# DNA 3'-5' helicase (Blm), Rattus norvegicus

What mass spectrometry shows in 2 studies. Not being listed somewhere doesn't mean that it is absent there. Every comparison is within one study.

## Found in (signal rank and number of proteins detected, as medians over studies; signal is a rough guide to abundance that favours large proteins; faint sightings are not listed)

• heart primordium: #3600 of 7200 (1 study)
• INS-1E cells: #4900 of 10000 (1 study)

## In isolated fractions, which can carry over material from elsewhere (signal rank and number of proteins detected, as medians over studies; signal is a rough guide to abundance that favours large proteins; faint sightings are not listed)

• INS-1E cells, nucleus: #1900 of 9300 (1 study)

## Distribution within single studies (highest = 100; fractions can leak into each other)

• fractions of INS-1E cells: nucleus 100, membranes 24, whole 18

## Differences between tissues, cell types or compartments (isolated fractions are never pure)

• nucleus vs total lysate — Rattus norvegicus INS-1E cells — 5.3-fold higher (n=3)